Tropomyosin alpha-4 chain (JEQ12_016129), Ovis aries [A0A6P7E2M7]

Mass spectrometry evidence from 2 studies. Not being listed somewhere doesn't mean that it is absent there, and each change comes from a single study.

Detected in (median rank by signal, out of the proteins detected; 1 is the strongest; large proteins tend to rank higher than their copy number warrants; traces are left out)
* liver | #490 of 4800 (1 study)

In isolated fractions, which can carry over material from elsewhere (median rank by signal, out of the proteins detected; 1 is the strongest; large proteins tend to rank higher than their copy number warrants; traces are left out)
* amniotic epithelial cells, culture medium | #130 of 2400 (1 study)
* amniotic epithelial cells, microvesicle-depleted culture medium | #160 of 2100 (1 study)